Title: Staphylococcus aureus SAOUHSC_02151 – Phenol-soluble modulin export ABC transporter permease subunit PmtD

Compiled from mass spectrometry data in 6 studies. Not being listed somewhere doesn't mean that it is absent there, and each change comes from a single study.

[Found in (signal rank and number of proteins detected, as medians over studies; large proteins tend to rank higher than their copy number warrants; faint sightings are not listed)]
* cultured cells  no. 790 of 1500 (4 studies, 360 to 980)

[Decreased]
* monensin-resistant mutant 1 vs susceptible parent strain, in Staphylococcus aureus USA300 JE2 strains grown in Mueller-Hinton broth: 1.4× (n=2)
* monensin-resistant mutant 2 vs susceptible parent strain, in Staphylococcus aureus USA300 JE2 strains grown in Mueller-Hinton broth: 1.6× (n=2)
* monensin-resistant mutant 3 vs susceptible parent strain, in Staphylococcus aureus USA300 JE2 strains grown in Mueller-Hinton broth: 1.7× (n=2)
* monensin-resistant mutant 4 vs susceptible parent strain, in Staphylococcus aureus USA300 JE2 strains grown in Mueller-Hinton broth: 1.4× (n=2)
* 3.13 µM I16 vs DMSO, stationary phase, in Staphylococcus aureus NCTC 8325 cultures in stationary growth phase: quantified only in DMSO stationary (n=3)